Title: THOP1, Thimet oligopeptidase 1, Chlorocebus sabaeus [A0A0D9RGE3]

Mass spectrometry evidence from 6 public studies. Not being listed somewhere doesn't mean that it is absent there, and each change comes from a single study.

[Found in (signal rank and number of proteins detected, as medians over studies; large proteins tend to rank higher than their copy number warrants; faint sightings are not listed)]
* Vero E6 cells: #680 of 5100 (2 studies, 350 to 1000)
* Vero E6 cells (Chlorocebus sabaeus with Severe acute respiratory syndrome coronavirus 2): #640 of 4300 (5 studies, 380 to 1200)
* COS-7 cells: #2100 of 7900 (1 study)